Mitochondrial ribosomal protein S31 (MRPS31) in Chlorocebus sabaeus

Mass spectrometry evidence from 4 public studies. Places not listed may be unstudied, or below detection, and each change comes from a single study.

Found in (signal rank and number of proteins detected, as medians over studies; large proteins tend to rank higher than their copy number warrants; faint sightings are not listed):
- COS-7 cells | no. 1600 of 7900 (1 study)
- Vero E6 cells | no. 1600 of 5100 (2 studies, 260 to 2900)
- Vero E6 cells (Chlorocebus sabaeus with Severe acute respiratory syndrome coronavirus 2) | no. 1700 of 4400 (3 studies, 410 to 3000)